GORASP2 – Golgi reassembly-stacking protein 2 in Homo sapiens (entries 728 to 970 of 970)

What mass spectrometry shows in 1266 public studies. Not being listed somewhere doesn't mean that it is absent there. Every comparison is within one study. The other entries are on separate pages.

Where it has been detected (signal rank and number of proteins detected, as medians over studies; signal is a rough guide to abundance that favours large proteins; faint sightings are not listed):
- CD8+ CAR-T cells [no. 3700 of 6400 (1 study)]
- THP-1 macrophages (Homo sapiens with Vaccinia virus) [no. 3900 of 7200 (1 study)]
- K029A cells [no. 3700 of 6300 (1 study)]
- oral squamous cell carcinoma [no. 3200 of 4600 (1 study)]
- bladder cancer cell lines [no. 3300 of 4900 (1 study)]
- HFFF-TERT fibroblasts (Homo sapiens with human cytomegalovirus) [no. 3600 of 5800 (1 study)]
- JHOC-5 cells [no. 4000 of 6900 (2 studies, 2100 to 5900)]
- LM2 cells [no. 4200 of 7400 (1 study)]
- soleus muscle [no. 3800 of 5800 (1 study)]
- pelvis [no. 3700 of 5400 (1 study)]
- osteoblasts [no. 4400 of 7100 (1 study)]
- osteosarcoma cells [no. 4700 of 7100 (1 study)]
- MAST109 cells [no. 5200 of 8700 (1 study)]
- KCNR cells [no. 5300 of 8700 (1 study)]
- Mast97 cells [no. 5400 of 8700 (1 study)]
- giant cell tumor of bone cells [no. 4900 of 7000 (1 study)]
- RC-K8 cells [no. 5100 of 7800 (1 study)]

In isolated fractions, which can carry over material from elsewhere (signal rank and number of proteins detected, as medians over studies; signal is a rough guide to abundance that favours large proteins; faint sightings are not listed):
- HEK293T cells, microsomes [no. 620 of 6400 (1 study)]
- caudate nucleus, extracellular vesicles [no. 230 of 840 (1 study)]
- engineered vascular tissue, soluble extract [no. 820 of 8100 (1 study)]
- P493-6 cells, membranes [no. 480 of 2700 (1 study)]
- HCT116 cells, membranes [no. 570 of 3800 (1 study)]
- rhabdomyosarcoma cells, membranes [no. 680 of 4500 (1 study)]
- MDA-MB-231 cells, membranes [no. 680 of 4300 (1 study)]
- A549 cells, early endosomes (Homo sapiens with Influenza A virus) [no. 960 of 7400 (1 study)]
- hippocampus, lysis buffer extract [no. 750 of 4300 (1 study)]
- IMR-90 cells, soluble fraction [no. 970 of 7100 (1 study)]
- engineered vascular tissue, ECM-enriched extract (guanidine) [no. 1000 of 7800 (1 study)]
- NGP cells, plasma membrane [no. 870 of 5500 (1 study)]
- BEAS-2B cells, cytoplasm [no. 800 of 3800 (1 study)]
- HEK293F cells, cytosol [no. 710 of 2900 (1 study)]
- HCT116 cells, cytoplasm [no. 760 of 3200 (1 study)]
- hippocampus, RIPA buffer extract [no. 890 of 4200 (1 study)]
- HEK293F cells, microsomes [no. 840 of 3500 (1 study)]
- 16HBE14o- cells, microvesicles [no. 920 of 3800 (1 study)]
- IMR-90 cells, insoluble fraction [no. 1400 of 7300 (1 study)]
- NB-EBC1 cells, plasma membrane [no. 1200 of 5000 (1 study)]
- HEK293F cells, cytoplasm [no. 1300 of 5700 (1 study)]
- K562 cells, NP-40-soluble fraction [no. 1200 of 5400 (1 study)]
- nasal epithelial cells, mucus [no. 1100 of 4000 (1 study)]
- fibroblasts, cytosol [no. 1400 of 6100 (1 study)]
- bronchial epithelial cells, mucus [no. 1100 of 4000 (1 study)]
- neuroblastoma xenograft, plasma membrane [no. 1200 of 4400 (1 study)]
- fibroblasts, cytosol (Homo sapiens with Murine respirovirus) [no. 1600 of 5900 (1 study)]
- foreskin fibroblasts, cytoplasm [no. 1600 of 5900 (1 study)]
- angular gyrus, sarkosyl-insoluble fraction [no. 1900 of 7500 (1 study)]

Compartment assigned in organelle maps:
- cytosol (UniProt gives Golgi and endoplasmic reticulum) [Flp-In 293 cells, U2OS cells, THP-1 cells, iPSC-CMs, A549 cells]
- golgi apparatus [liver, HEK293 cells, SGBS adipocytes]

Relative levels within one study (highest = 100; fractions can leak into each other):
- hCMEC/D3 cells crude membranes 100, HBMEC/ciB cells crude membranes 69, hCMEC/D3 cells plasma membrane 49, HBMEC/ciB cells plasma membrane 42
- HCC1419 cells 100, BT-20 cells 81, MCF7 cells 78, HCC38 cells 74, down to HCC1143 cells 51
- HCC1937 cells 100, SUM185PE cells 91, MDA-MB-453 cells 77, MDA-MB-468 cells 72, down to BT-549 cells 45
- foreskin fibroblasts 100, embryoid bodies 63, induced pluripotent stem cells 54
- A-498 cells 100, ACHN cells 68, Caki-2 cells 62, ECRF24 cells 57, down to Caki-1 cells 33
- ME-1 cells 100, SET-2 cells 78, SD-1 cells 78, HEL92.1.7 cells 73, down to OCI-AML2 cells 35
- SK-MEL-3 cells 100, G-361 cells 96, RPMI-7951 cells 78, SH-4 cells 75, down to A375 cells 22
- TT cells 100, COR-L24 cells 88, SU.86.86 cells 69, KYSE-270 cells 48
- NUGC cells 100, MKN cells 56, HFE cells 50
- fractions of trophectoderm stem cells: whole 100
- RPE1 cells 100, HEK293T cells 63, HCT116 cells 60, U2OS cells 57
- SNU-387 cells 100, Huh7 cells 67, HepG2 cells 63, HuH-6 cells 57, down to HLF cells 19
- MCF7 cells 100, A431 cells 76, K562 cells 74, SK-MEL-2 cells 70, down to BLM cells 46
- AsPC-1 cells 100, HPAC cells 95, Panc 10.05 cells 70, PANC-1 cells 51, down to SW1990 cells 32
- SNU-387 cells 100, Huh7 cells 68, HepG2 cells 64, Huh-6 cells 58, down to HLF cells 20
- NCI-H1437 cells culture medium 100, NCI-H23 cells culture medium 86, NCI-H1975 cells culture medium 46
- SK-OV-3 cells 100, CaOV3 cells 97, KURAMOCHI cells 93, JHOC-5 cells 70, down to NIH:OVCAR-3 cells 42
- fractions of neural stem cells: cytosol 100, whole 78, nucleus 24
- fractions of HEK293T cells: microsomes 100, REEP5-positive ER membrane vesicles 49, whole 37

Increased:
- doxycycline-induced EWSR1-FLI1 knockdown vs untreated — human A673 Ewing sarcoma cells with doxycycline-inducible EWSR1-FLI1 shRNA — 1.6x (n=3)
- EBV infection (28 days) vs uninfected — primary B cells isolated from human peripheral blood and cultured — 1.4x (n=3)
- 24 h after induction vs uninduced, both DMSO vehicle — chromatin fraction of human BLaER1 cells — 1.6x (n=3)
- RS-35d (20 µM, 24 h) vs DMSO vehicle — human BxPC-3 pancreatic ductal adenocarcinoma cells — 2.3x (n=3)
- neurons vs neural progenitor cells — cortical neurons differentiated from human induced pluripotent stem cells vs neural progenitor cells differentiated from human induced pluripotent stem cells — 2.6x (n=6)
- cortical organoids (IDMA medium) vs undifferentiated iPSCs — 10-week cortical organoids differentiated from human induced pluripotent stem cells vs human induced pluripotent stem cells (UCLiOO017-A-1 line) — 2.2x (n=3)
- cortical organoids (BrainPhys medium) vs undifferentiated iPSCs — 10-week cortical organoids differentiated from human induced pluripotent stem cells vs human induced pluripotent stem cells (UCLiOO017-A-1 line) — 2.1x (n=3)
- Plasmax vs EMEM culture medium — human CRL-1620 brain cancer cells — 1.6x (n=3)
- MARCHF6 knockout vs non-targeting control — human HEK293T cells — 1.5x (n=3)
- sodium butyrate (0.5 mM, 5 days) vs undifferentiated — human HL-60 clone 15 cells — 1.7x (n=4)
- sodium butyrate plus IL-5 (5 days) vs undifferentiated — human HL-60 clone 15 cells — 1.8x (n=4)
- Torin2 (24 h) vs DMSO — human HMC3 microglial cells — 1.8x (n=3)
- Inflachromene (5 days) vs untreated — proliferative early-passage human IMR90 lung fibroblasts — 1.7x (n=3)
- day 2 vs day 0 of neuronal differentiation — H9 human embryonic stem cells differentiating into induced neurons by NGN2 induction — 1.3x (n=2)
- day 15 vs day 9 of differentiation — human iPSC-derived NGN2-induced glial-free excitatory neurons (igNeurons) differentiated from iPSCs — 1.5x (n=3)
- iPSC-derived endothelial cells (day 21) vs undifferentiated iPSCs — human iPSC-derived endothelial cells vs human induced pluripotent stem cells — 2x (n=3)
- day 17 of differentiation vs day 0 — human induced pluripotent stem cells differentiated into keratinocytes in culture — 1.8x (n=5)
- day 7 of differentiation vs day 0 iPSCs — human Ff-I01 iPSCs differentiated into hepatocyte-like cells in 2D culture — 1.6x (n=3)
- day 9 of differentiation vs day 0 iPSCs — human Ff-I01 iPSCs differentiated into hepatocyte-like cells in 2D culture — 1.5x (n=3)
- day 11 of differentiation vs day 0 iPSCs — human Ff-I01 iPSCs differentiated into hepatocyte-like cells in 2D culture — 1.6x (n=3)
- day 13 of differentiation vs day 0 iPSCs — human Ff-I01 iPSCs differentiated into hepatocyte-like cells in 2D culture — 2.3x (n=3); this study has 2 more such comparisons
- activation for 18 h vs unstimulated — human Jurkat T cells — 3x (n=3)
- ATP6V1E1 knockdown vs non-targeting control — lysosomes isolated by Lyso-IP from human K562 CRISPRi cells (total lysosomal extract) — 4.1x (n=3)
- differentiation day 4 (96 h) vs proliferating myoblasts (day -1) — immortalized human KM155C25 skeletal muscle satellite cells — 1.5x (n=3)
- lymphocyte-rich hepatocellular carcinoma vs adjacent normal tissue — formalin-fixed paraffin-embedded liver tissue from patients with hepatocellular carcinoma — 2.4x (n=13)
- 10 nM R1881 vs ethanol vehicle — human LNCaP cells grown in charcoal-stripped serum medium — 1.7x (n=3)
- lung adenocarcinoma vs matched adjacent normal lung — surgically resected lung tissue from lung adenocarcinoma patients — 1.8x (n=22)
- TGF-β1 (10 days) vs untreated — human MCF10A cells — 1.7x (n=2)
- palbociclib (7 days) vs DMSO, in serum-containing medium — human MDA-MB-231 breast cancer cells — 1.3x (n=2)
- palbociclib (7 days) vs DMSO, serum-free medium for the last 24 h — human MDA-MB-231 breast cancer cells — 1.3x (n=3)
- palbociclib (7 days) vs DMSO — serum-free culture medium of human MDA-MB-231 breast cancer cells — 2.2x (n=3)
- formalin-fixed paraffin-embedded vs fresh frozen preservation — WHO grade I meningioma tumour tissue from patients — 1.5x (n=8)
- doxycycline-induced CDS2 knockout vs DMSO vehicle — human OMM2.5 uveal melanoma cells expressing Cas9 with a doxycycline-inducible CDS2 sgRNA — 1.5x (n=3)
- day 59 duct-like organoids vs day 13 pancreatic progenitors — pancreatic cells differentiated in vitro from human embryonic stem cell line HUES8 — 1.4x (n=3)
- 5 uM brequinar (7 days) vs DMSO — human PaTu-8902 pancreatic cancer cells — 1.3x (n=3)
- ZNF217 knockout vs wild type — human RC-K8 lymphoma cell clones — 1.5x (n=4)
- 10 µM TBBPA vs DMSO (8 days) — in vitro differentiated human SGBS adipocytes — 1.8x (n=4)
- 10 µM TCBPA vs DMSO (8 days) — in vitro differentiated human SGBS adipocytes — 1.8x (n=4)
- retinoic acid in 10% FBS for 6 days vs undifferentiated — human SH-SY5Y neuroblastoma cells — 1.5x (n=3)
- oxaliplatin vs untreated, both with OGT knockdown — human SW620 colorectal cancer cells — 2x (n=3)
- Sertoli cell only syndrome vs obstructive azoospermia with normal spermatogenesis — formalin-fixed paraffin-embedded testis biopsies from men with azoospermia — 2.6x (n=9)
- TNF plus Smac mimetic plus IDN-6556 (3 h) vs untreated — culture supernatant of human U937 cells — 2.4x (n=4)

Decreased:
- 22Rv1 prostate cancer cells vs benign RWPE-1 cells, both in MEM — human 22Rv1 prostate cancer cells vs human RWPE-1 benign prostate epithelial cells — 2.9x (n=3)
- PRDX6 knockdown vs control siRNA — human A549 lung carcinoma cells — 1.5x (n=3)
- Alzheimer's disease (Braak 4-6) vs non-demented controls (Braak 0-3) — frontal cortex tissue homogenates from human donors — 1.8x (n=30)
- cerebral amyloid angiopathy vs non-demented controls (Braak 0-3) — frontal cortex tissue homogenates from human donors — 2.3x (n=5)
- NDUFB10 knockout vs wild type — human HEK293T cells — 1.6x (n=3)
- miR-34a vs negative control siRNA — human HEK293T cells — 1.3x (n=5)
- vaccinia virus infection (18 h) vs mock — human HFFF-TERT fibroblasts, cell-surface glycoprotein enrichment — 2.1x (n=2)
- Ngn2-induced neurons (18 days) vs hiPSCs — human hiPSC-derived Ngn2-induced neurons vs human hiPSCs — 2.2x (n=2)
- iPSC 201B7 vs parental dermal fibroblasts — human induced pluripotent stem cells 201B7 vs human dermal fibroblasts HDF1388 in culture — 1.9x (n=3)
- day 5 vs day 0 of doxycycline-induced NGN3 differentiation — human NGN3-inducible iPSC-derived neurons (NGN3m line) differentiated in culture — 1.6x (n=3)
- chronic BRAF-inhibitor resistant vs parental, both DMSO-treated — human K029A melanoma cells — 3.5x (n=3)
- imatinib-resistant ImR vs parental K562, both drug-free — human K562 chronic myeloid leukemia cells and their imatinib-resistant derivative ImR — 1.5x (n=4)
- pancreatoblastoma vs normal — formalin-fixed paraffin-embedded pancreas tissue from people — 1.5x (n=9)
- FB23-2 (8 µM, 24 h) vs DMSO — patient-derived SU-DIPGXIII diffuse midline glioma cells — quantified only in DMSO control (n=3)
- MVA infection with cytosine arabinoside (12 h) vs mock-infected (12 h) — PMA-differentiated human THP-1 macrophages — 1.3x (n=2)
- reconditioning with whole blood vs decellularized — tissue-engineered human veins — 1.7x (n=15)
- TA shRNA knockdown vs wild type (10 days) — human WaGa Merkel cell carcinoma cells — 1.6x (n=3)

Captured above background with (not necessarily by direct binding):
- FLAG-AK2 pull-down vs empty vector pull-down, both SDA crosslinked in cells — anti-FLAG pull-downs from human 293 cells transfected with FLAG-AK2 vs anti-FLAG pull-downs from human 293 cells transfected with empty vector — 15x (n=3)
- mycBirA*-Rab11a vs mycBirA* alone — streptavidin pull-downs from human A2780 ovarian cancer cells expressing mycBirA* — 6.2x (n=4)
- mycBirA*-Rab25 vs mycBirA* alone — streptavidin pull-downs from human A2780 ovarian cancer cells expressing mycBirA* — 4x (n=4)
- CD9-TurboID vs cytosolic TurboID, 240 min biotin — streptavidin pull-downs of biotinylated proteins from CD9-knockout human A549 lung epithelial cells — 5.9x (n=3)
- TurboID-KCNK3 pull-down vs YFP or empty-vector control — streptavidin pull-downs of biotinylated proteins from human cells expressing TurboID constructs — 2.3x (n=4)
- PPAT antibody vs IgG control — PPAT co-immunoprecipitations from human MTHFD1 K56R cells vs IgG co-immunoprecipitations from human MTHFD1 K56R cells — quantified only in PPAT IP, NUDT5 WT (n=3)
- CD47 pull-down vs control vector — anti-HA pull-downs from human glioblastoma cells — quantified only in CD47 full length (n=3)
- HA lysosome IP vs FLAG control IP, both mepazine-treated — lysosome immunoprecipitates (LysoIP, HA-tagged) from patient-derived glioblastoma stem-like cells vs FLAG-tag control immunoprecipitates from patient-derived glioblastoma stem-like cells — quantified only in HA mepazine (n=4)
- Kir2.1 Δ314-315 mutant BioID vs transmembrane control BioID — BirA*-FLAG bait BioID streptavidin pull-downs from human Flp-In T-REx 293 cells — 4.6x (n=3)
- K57A-Rlig1 pull-down vs bead control, menadione-treated cells — pull-downs with recombinant K57A-Rlig1 from lysates of human HEK293 Rlig1-knockout cells vs pull-downs with beads alone from lysates of human HEK293 Rlig1-knockout cells — 6.3x (n=3)
- TurboID-TMEM192 vs cytosolic TurboID-NES, both after starvation and replenishment — streptavidin pull-downs of biotinylated proteins from human Flp-In T-REx 293 cells expressing TurboID fusions — quantified only in TMEM192 replenished (n=3)
- TMEM192-3xHA vs TMEM192-2xFLAG IP, in parental cells — lysosome immunoprecipitations from human 293T cells expressing tagged TMEM192 — 9.2x (n=4)
- TMEM192-3xHA vs TMEM192-2xFLAG IP, in TECPR2 mutant cells — lysosome immunoprecipitations from human 293T cells expressing tagged TMEM192 — 5.2x (n=4)
- Kv1.3-TurboID fusion pull-down vs non-TurboID control pull-down — streptavidin pull-downs of biotinylated proteins from human Jurkat T cells — quantified only in Kv1.3-TurboID (n=3)
- APH1A-miniTurbo pull-down vs GFP-miniTurbo, both DMSO — streptavidin pull-downs of miniTurbo proximity labelling in human KBM7 cells — 6.4x (n=3)
- TLR7 probe vs IgG control — streptavidin pull-downs of cell-surface proximity-labelled human MEL562 melanoma cells — 5.4x (n=3)
- IFNAR1-TurboID vs Lyn11-GFP-TurboID, no IFN-α2 — streptavidin pull-downs of biotinylated proteins from human MRC-5/hTERT lung fibroblasts expressing TurboID fusions — 43x (n=2)
- IFNAR1-TurboID vs Lyn11-GFP-TurboID, both with IFN-α2 for 60 min — streptavidin pull-downs of biotinylated proteins from human MRC-5/hTERT lung fibroblasts expressing TurboID fusions — 28x (n=3)
- Ac4GalNAz-labelled pull-down vs vehicle (DMSO) pull-down — streptavidin pull-downs of newly synthesized extracellular matrix proteins from human NCI-H358 lung carcinoma cells grown in decellularized rat lung scaffolds — quantified only in scaffold Ac4GalNAz (n=3)

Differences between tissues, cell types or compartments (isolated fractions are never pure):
- late vs early endosomes, infected without amphotericin B — Homo sapiens A549 cells — 3.8x lower (n=3)
- nucleus vs cytosol, resting cells — Homo sapiens CD4+ T cells — 2.9x lower (n=3)
- membrane/organelle fraction vs cytosol, resting cells — Homo sapiens CD4+ T cells — 1.6x lower (n=3)
- isolated cerebral vessels vs bulk cortical tissue — cortical brain tissue of healthy adult humans — 2.3x lower (n=4)
- cultured fibroblasts vs cultured keratinocytes — Homo sapiens — 2.9x lower (n=5)
- embryonic stem cells vs foreskin fibroblasts — Homo sapiens — 1.8x lower (n=3)
- fibroblasts vs iPSCs — Homo sapiens — 1.9x higher (n=3)
- foreskin fibroblasts vs H9 embryonic stem cells — Homo sapiens — 1.4x higher (n=3)
- plasma membrane vs crude membrane in HBMEC/ciB cells — Homo sapiens HBMEC/ciB cells — 1.6x lower (n=3)
- plasma membrane vs crude membrane in hCMEC/D3 cells — Homo sapiens hCMEC/D3 cells — 2.1x lower (n=3)
- nuclear fraction vs cytoplasmic fraction — Homo sapiens HEK293F cells — 2x lower (n=4)
- microsomes vs cell lysate — human HEK293T cells expressing cleavable epitope-tagged REEP5 — 2.4x higher (n=3)
- microsomes vs cell lysate — human HEK293T cells expressing cleavable epitope-tagged SEC61b — 1.5x higher (n=3)
- HepG2 cells vs PH5CH hepatocytes — Homo sapiens — 2.1x higher (n=3)
- HUVECs vs iPSCs — Homo sapiens — 1.6x higher (n=3)
- KURAMOCHI vs NIHOVCAR3 cells — Homo sapiens — 2.2x higher (n=6)
- liver sinusoidal endothelial cells vs hepatocytes — Homo sapiens — 2x lower (n=3)
- MCF-7 vs HEK293 cells — Homo sapiens — 1.9x higher (n=3)
- nucleus vs whole cell input — human neural stem cells — 3x lower (n=4)
- nucleus vs cytosol — human neural stem cells — 3.7x lower (n=4)
- hSYN1::dTomato+ neurons vs SOX2::EGFP+ progenitors at day 90 — Homo sapiens — 1.4x higher (n=3)
- hSYN1::dTomato+ neurons vs SOX2::EGFP+ progenitors at day 120 — Homo sapiens — 1.4x higher (n=3)
- stroma vs tumor epithelium — Homo sapiens — 1.9x lower (n=15)
- PC3 vs 22RV1 cells, both vehicle controls in full medium — Homo sapiens — 1.7x higher (n=2)
- RKO cells vs iPSCs — Homo sapiens — 1.5x higher (n=3)
- type II vs type I fibers, before training — Homo sapiens skeletal muscle — 1.6x lower (n=12)

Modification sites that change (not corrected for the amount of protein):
- K212 ubiquitination (GlyGly on lysine) (Q9H8Y8): serpinc1 overexpression vs control lentivirus — human HepG2 cells stably transduced with lentivirus — 2.2x lower (n=3)
- K60 ubiquitination (GlyGly-Lys) (Q9H8Y8): SARS-CoV-2 infection (24 h) vs mock — human A549-ACE2 cells — quantified only in SARS-CoV-2 24 h (n=4)
- S214 phosphorylation (Q9H8Y8): 10% serum (10 min) vs untreated — human HaCaT cells — 1.8x higher (n=4)
- S214 phosphorylation (Q9H8Y8): Salmonella infection (30 min) vs uninfected — human HCT116 cells — 6.6x higher (n=3)
- S214 phosphorylation (Q9H8Y8): Salmonella infection (2 h) vs uninfected — human HCT116 cells — 7.6x higher (n=3)
- S214 phosphorylation (Q9H8Y8): additional 10% serum (10 min) vs untreated — human SU-DHL-4 cells — 2x higher (n=4)
- S409 phosphorylation (Q9H8Y8): okadaic acid vs untreated — human retinal pigment epithelial cells — 2.7x higher (n=3)
- S432 phosphorylation (Q9H8Y8): CRP-XL (10 µg/ml, 5 min) vs resting — washed blood platelets from healthy adult volunteers — 1.6x higher (n=5)
- S432 phosphorylation (Q9H8Y8): 2 µM rosiglitazone vs solvent control — differentiated human SGBS adipocytes at day 12 — 1.5x higher (n=4)
- S432 phosphorylation (Q9H8Y8): differentiated adipocytes (solvent) vs preadipocytes — differentiated human SGBS adipocytes at day 12 vs human SGBS preadipocytes — 2.2x lower (n=4)
- S432 phosphorylation (Q9H8Y8): 4 days vs 0 min of differentiation — human pluripotent stem cells differentiating into cerebral organoids — 1.5x higher (n=4)
- S432 phosphorylation (Q9H8Y8): 8 days vs 0 min of differentiation — human pluripotent stem cells differentiating into cerebral organoids — 2.6x higher (n=4)
- S436 phosphorylation (Q9H8Y8): vvDD-IL2 vaccinia virus infection vs mock — human PANC-1 pancreatic carcinoma cells — 1.3x higher (n=4)
- S449 phosphorylation (Q9H8Y8): cisplatin for 24 h vs untreated, V5-CT45 cells — human OVCAR5 ovarian cancer cells — 2.4x higher (n=4)
- S449 phosphorylation (Q9H8Y8): vvDD-IL2 vaccinia virus infection vs mock — human PANC-1 pancreatic carcinoma cells — 1.7x higher (n=4)
- S451 phosphorylation (Q9H8Y8): monkeypox virus infection (24 h) vs mock — human foreskin fibroblast HFF-1 cells — quantified only in MPXV 24 h (n=5)
- S451 phosphorylation (Q9H8Y8): cisplatin for 24 h vs untreated, V5-CT45 cells — human OVCAR5 ovarian cancer cells — 1.8x lower (n=4)
- S451 phosphorylation (Q9H8Y8): vvDD-IL2 vaccinia virus infection vs mock — human PANC-1 pancreatic carcinoma cells — 1.5x higher (n=4)
- S451 phosphorylation (Q9H8Y8): DYRK1B-SFB overexpression (doxycycline, 36 h) vs DYRK1B control line — human RPE1 epithelial cells — 2.6x lower (n=2)
- S451 phosphorylation (Q9H8Y8): DYRK1A(WT)-SFB overexpression vs parental — human RPE-1 retinal pigment epithelial cells — 1.6x lower (n=4)
- S451 phosphorylation (Q9H8Y8): kinase-dead DYRK1A(K188R)-SFB vs wild-type DYRK1A-SFB overexpression — human RPE-1 retinal pigment epithelial cells — 1.4x higher (n=4)
- S451 phosphorylation (Q9H8Y8): SCF (30 min) vs untreated — human skin-derived mast cells cultured from skin — 1.8x higher (n=3)
- S451 phosphorylation (Q9H8Y8): SCF (30 min) vs untreated — human skin-derived mast cells cultured from foreskin tissue — 1.8x higher (n=3)
- S451 phosphorylation (Q9H8Y8): MRTX1257 (72 h) vs DMSO — human SW837 colorectal cancer cells — 1.4x lower (n=4)
- S451 phosphorylation (Q9H8Y8): roscovitine (10 µM, 48 h) vs DMSO — human U2OS cells — 1.9x lower (n=3)
- S99 phosphorylation (Q9H8Y8): 10% serum (10 min) vs untreated — human cardiac myocytes (HCM) in culture — 7.5x higher (n=4)
- S99 phosphorylation (Q9H8Y8): 10% serum (10 min) vs untreated — human ML-1 cells — 3.4x lower (n=4)
- T222 phosphorylation (Q9H8Y8): SARS-CoV-2 infection (24 h) vs mock — human A549-ACE2 cells — 3.8x higher (n=3)
- T222 phosphorylation (Q9H8Y8): 30 min anti-IgM stimulation vs unstimulated, both with DMSO solvent — human BL-2 Burkitt lymphoma cells — 1.9x higher (n=2)
- T222 phosphorylation (Q9H8Y8): 10% serum (10 min) vs untreated — human BT-474 cells — 1.7x higher (n=4)
- T222 phosphorylation (Q9H8Y8): 10% serum (10 min) vs untreated — human cardiac myocytes (HCM) in culture — 1.8x higher (n=4)
- T222 phosphorylation (Q9H8Y8): 10% serum (10 min) vs untreated — human DLD-1 cells — 1.9x higher (n=4)
- T222 phosphorylation (Q9H8Y8): MRTX1257 (72 h) vs DMSO — human NCI-H358 lung cancer cells — 1.8x higher (n=4)
- T222 phosphorylation (Q9H8Y8): Salmonella infection (30 min) vs uninfected — human HCT116 cells — 3.8x higher (n=3)
- T222 phosphorylation (Q9H8Y8): Salmonella infection (2 h) vs uninfected — human HCT116 cells — 2.9x higher (n=3)
- T222 phosphorylation (Q9H8Y8): vvDD-IL2 vaccinia virus infection vs mock — human PANC-1 pancreatic carcinoma cells — 1.5x higher (n=4)
- T222 phosphorylation (Q9H8Y8): USP7 inhibitor (2 h) vs untreated — human retinal pigment epithelial cells — 1.8x higher (n=3)
- T222 phosphorylation (Q9H8Y8): USP7 inhibitor (4 h) vs untreated — human retinal pigment epithelial cells — 1.6x higher (n=2)
- T222 phosphorylation (Q9H8Y8): okadaic acid vs untreated — human retinal pigment epithelial cells — 3.3x higher (n=3)
- T222 phosphorylation (Q9H8Y8): 2 µM rosiglitazone vs solvent control — differentiated human SGBS adipocytes at day 12 — quantified only in rosiglitazone (n=4)
- T222 phosphorylation (Q9H8Y8): differentiated adipocytes (solvent) vs preadipocytes — differentiated human SGBS adipocytes at day 12 vs human SGBS preadipocytes — quantified only in preadipocytes (n=4)
- T222 phosphorylation (Q9H8Y8): 8 days vs 0 min of differentiation — human pluripotent stem cells differentiating into cerebral organoids — 1.6x higher (n=4)
- T222 phosphorylation (Q9H8Y8): LB-100 (4 µM, 12 h) vs untreated — human SW-480 colorectal adenocarcinoma cells — 1.5x higher (n=4)
- T222 phosphorylation (Q9H8Y8): lipid-tethered Siglec-9 glycopolypeptide vs vehicle, both with LPS for 5 min — CMAS knockout THP-1 macrophages stimulated with LPS — 2.6x higher (n=3)
- T222 phosphorylation (Q9H8Y8): TNF (15 min) vs untreated — human U937 cells (control clones) — 3.8x higher (n=7)
- T225 phosphorylation (Q9H8Y8): SARS-CoV-2 infection (24 h) vs mock — human A549-ACE2 cells — 4.4x higher (n=3)
- T225 phosphorylation (Q9H8Y8): 30 min anti-IgM stimulation vs unstimulated, both with DMSO solvent — human BL-2 Burkitt lymphoma cells — 1.7x higher (n=2)
- T225 phosphorylation (Q9H8Y8): 10% serum (10 min) vs untreated — human cardiac myocytes (HCM) in culture — 2.2x higher (n=4)
- T225 phosphorylation (Q9H8Y8): 10% serum (10 min) vs untreated — human DLD-1 cells — 1.6x higher (n=4)
- T225 phosphorylation (Q9H8Y8): MRTX1257 (24 h) vs DMSO — human NCI-H358 lung cancer cells — 1.4x lower (n=4)
- T225 phosphorylation (Q9H8Y8): MRTX1257 (24 h) vs DMSO — human MIA PaCa-2 pancreatic cancer cells — 1.6x lower (n=4)
- T225 phosphorylation (Q9H8Y8): SCF (8 min) vs untreated — human skin-derived mast cells cultured from skin — 3.7x higher (n=3)
- T225 phosphorylation (Q9H8Y8): LB-100 (4 µM, 12 h) vs untreated — human SW-480 colorectal adenocarcinoma cells — 1.6x higher (n=4)
- T225 phosphorylation (Q9H8Y8): hypoxia and glucose deprivation vs normoxia and glucose-replete — human T24 bladder cancer cells — 2x lower (n=3)
- T225 phosphorylation (Q9H8Y8): 10 µM ALGERNON (72 h) vs untreated — human U251 glioblastoma cells — 1.9x higher (n=4)
- T411 phosphorylation (Q9H8Y8): 10% serum (10 min) vs untreated — human ML-1 cells — 2.7x higher (n=4)
- T411 phosphorylation (Q9H8Y8): okadaic acid vs untreated — human retinal pigment epithelial cells — 2.5x higher (n=3)
- T415 phosphorylation (Q9H8Y8): okadaic acid vs untreated — human retinal pigment epithelial cells — 2.3x higher (n=3)
- T415 phosphorylation (Q9H8Y8): DYRK1B-SFB overexpression (doxycycline, 36 h) vs DYRK1B control line — human RPE1 epithelial cells — 1.5x lower (n=2)
- T433 phosphorylation (Q9H8Y8): 30 min anti-IgM stimulation vs unstimulated, both with DMSO solvent — human BL-2 Burkitt lymphoma cells — 1.9x higher (n=2)
- T433 phosphorylation (Q9H8Y8): CRP-XL (10 µg/ml, 5 min) vs resting — washed blood platelets from healthy adult volunteers — 1.5x higher (n=5)
- T433 phosphorylation (Q9H8Y8): 10% serum (10 min) vs untreated — human HaCaT cells — 1.6x higher (n=4)
- T433 phosphorylation (Q9H8Y8): Salmonella infection (30 min) vs uninfected — human HCT116 cells — 3.2x higher (n=3)
- T433 phosphorylation (Q9H8Y8): Salmonella infection (2 h) vs uninfected — human HCT116 cells — 2.9x higher (n=3)
- T433 phosphorylation (Q9H8Y8): monkeypox virus infection (24 h) vs mock — human foreskin fibroblast HFF-1 cells — quantified only in MPXV 24 h (n=5)
- T433 phosphorylation (Q9H8Y8): lapatinib (24 h) vs DMSO — human OE19 oesophageal adenocarcinoma cells — 2.3x lower (n=3)
- T433 phosphorylation (Q9H8Y8): vvDD-IL2 vaccinia virus infection vs mock — human PANC-1 pancreatic carcinoma cells — 1.4x higher (n=4)
- T433 phosphorylation (Q9H8Y8): USP7 inhibitor (2 h) vs untreated — human retinal pigment epithelial cells — 1.9x higher (n=3)
- T433 phosphorylation (Q9H8Y8): USP7 inhibitor (4 h) vs untreated — human retinal pigment epithelial cells — 2x higher (n=2)
- T433 phosphorylation (Q9H8Y8): okadaic acid vs untreated — human retinal pigment epithelial cells — 3x higher (n=3)
- T433 phosphorylation (Q9H8Y8): differentiated adipocytes (solvent) vs preadipocytes — differentiated human SGBS adipocytes at day 12 vs human SGBS preadipocytes — 2.9x lower (n=4)
- T433 phosphorylation (Q9H8Y8): lipid-tethered Siglec-9 glycopolypeptide vs vehicle, both with LPS for 5 min — CMAS knockout THP-1 macrophages stimulated with LPS — 1.8x higher (n=3)